## Sad1 and UNC84 domain containing 2 (Sun2) in Rattus norvegicus

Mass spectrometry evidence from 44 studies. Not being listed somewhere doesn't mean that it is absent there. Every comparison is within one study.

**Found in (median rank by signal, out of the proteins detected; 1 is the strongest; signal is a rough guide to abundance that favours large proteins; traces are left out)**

biotube graft — rank 220 of 1600 (1 study)
INS-1 cells — rank 940 of 5000 (1 study)
R28 cells — rank 940 of 4200 (1 study)
glomerulus — rank 1200 of 6200 (1 study)
plantaris muscle — rank 560 of 1100 (1 study)
lung — rank 1600 of 7600 (2 studies, 1400 to 1800)
atrial cardiomyocytes — rank 1200 of 4400 (1 study)
astrocytes — rank 1100 of 3700 (1 study)
NR8383 cells — rank 1700 of 6000 (1 study)
bone marrow mesenchymal stromal cells — rank 1900 of 7300 (1 study)
cortical neurons — rank 1600 of 4700 (1 study)
blood — rank 850 of 1400 (1 study)
left atrium — rank 1800 of 5600 (1 study)
right atrium — rank 1800 of 5700 (1 study)
thymus — rank 1500 of 3800 (1 study)
skeletal muscle — rank 1500 of 3400 (1 study)
RCS cells — rank 1500 of 3400 (1 study)
INS-1E cells — rank 2700 of 10000 (1 study)
kidney tubules — rank 2200 of 5900 (1 study)
prostate — rank 1900 of 3900 (1 study)
Sertoli cells — rank 2100 of 4400 (1 study)
cardiomyocyte-neuron co-culture — rank 1500 of 2500 (1 study)
right ventricle — rank 2300 of 5300 (1 study)
cardiomyocytes — rank 2200 of 4700 (2 studies, 2100 to 2200)
submandibular gland — rank 2200 of 4700 (1 study)
left ventricle — rank 2500 of 5400 (1 study)
heart — rank 2300 of 4600 (3 studies, 1100 to 2800)
heart left ventricle — rank 2100 of 3400 (3 studies, 1100 to 2200)
spinal cord — rank 3000 of 6900 (2 studies, 2000 to 4100)
neurointermediate lobe of pituitary — rank 3200 of 7400 (2 studies, 2600 to 3900)
testis — rank 2900 of 5600 (1 study)
liver — rank 2400 of 3500 (1 study)
cultured neuronal cells — rank 3200 of 6300 (1 study)
kidney — rank 3200 of 6500 (2 studies, 2700 to 3800)
trigeminal ganglion — rank 3000 of 4800 (1 study)
primitive heart tube — rank 3900 of 7100 (1 study)
heart primordium — rank 4400 of 7200 (1 study)
hippocampus — rank 4900 of 8500 (2 studies, 4600 to 5200)

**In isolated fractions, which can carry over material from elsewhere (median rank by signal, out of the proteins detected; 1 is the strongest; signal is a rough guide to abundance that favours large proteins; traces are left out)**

L6 myoblasts, membranes — rank 98 of 6200 (1 study)
INS-1E cells, nucleus — rank 830 of 9300 (1 study)

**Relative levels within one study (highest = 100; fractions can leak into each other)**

right atrium 100, left atrium 95, right ventricle 62, left ventricle 49
lung 100, skeletal muscle 86, kidney 40, testis 37
fractions of INS-1E cells: nucleus 100, whole 15, membranes 7

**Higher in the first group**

Torin1 vs untreated, wild type [rat RCS chondrosarcoma cells]: 2.6× (n=4)
Torin1 vs untreated, Fam134a knockout [rat RCS chondrosarcoma cells]: 1.9× (n=4)
Torin1 vs untreated, Fam134a/b/c triple knockout [rat RCS chondrosarcoma cells]: 2.1× (n=4)
Torin1 vs untreated, Tex264 knockout [rat RCS chondrosarcoma cells]: 2.2× (n=4)

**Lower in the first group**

angiotumoroid (tumor cells plus microvascular fragments) vs microvascular fragment spheroid [angiotumoroids of primary rat breast tumor cells co-cultured with adipose-derived microvascular fragments in low-attachment culture vs spheroids of rat adipose-derived microvascular fragments grown in low-attachment culture]: 2.8× (n=4)
3 days of differentiation vs undifferentiated myoblasts [membrane-enriched fraction of rat L6 myoblast cell line differentiated into myotubes]: 1.5× (n=3)
7-day myotubes vs undifferentiated myoblasts [membrane-enriched fraction of rat L6 myoblast cell line differentiated into myotubes]: 1.4× (n=3)

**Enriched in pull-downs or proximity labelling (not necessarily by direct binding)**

UV crosslinking vs no UV, after pacSph labelling [streptavidin pull-downs of pacSph-labelled sphingolipid-protein complexes from Sgpl1-knockout rat Ins1E cells]: 3× (n=4, technical repeats)

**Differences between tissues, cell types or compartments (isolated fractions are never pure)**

defect callus with scaffold vs contralateral bone, non-diabetic rats, 21 days [femoral bone tissue of rats]: 1.4× lower (n=4)
defect callus with scaffold vs contralateral bone, diabetic rats, 21 days [femoral bone tissue of rats]: 1.7× lower (n=4)
membrane fraction vs total lysate [Rattus norvegicus INS-1E cells]: 2.6× lower (n=3)
nucleus vs total lysate [Rattus norvegicus INS-1E cells]: 6.5× higher (n=3)
tubules vs glomeruli, after ex vivo perifusion [Rattus norvegicus]: 2.9× lower (n=3)
left atrium vs left ventricle [heart tissue of rats]: 1.9× higher (n=3)
lung vs kidney [Rattus norvegicus]: 2.3× higher (n=4)
leg muscle vs kidney [Rattus norvegicus]: 2.3× higher (n=4)